## ptl2 (Triacylglycerol lipase ptl2) in Schizosaccharomyces pombe

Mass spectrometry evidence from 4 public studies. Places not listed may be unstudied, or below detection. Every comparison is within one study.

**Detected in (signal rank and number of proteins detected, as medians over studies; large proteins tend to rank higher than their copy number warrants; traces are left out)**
  cultured cells — rank 1200 of 2400 (3 studies, 900 to 1300)

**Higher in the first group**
  phosphate-free medium for 12 h vs before starvation, in Schizosaccharomyces pombe whole-cell lysates: 1.4×
  phosphate-free medium for 24 h vs before starvation, in Schizosaccharomyces pombe whole-cell lysates: 1.6×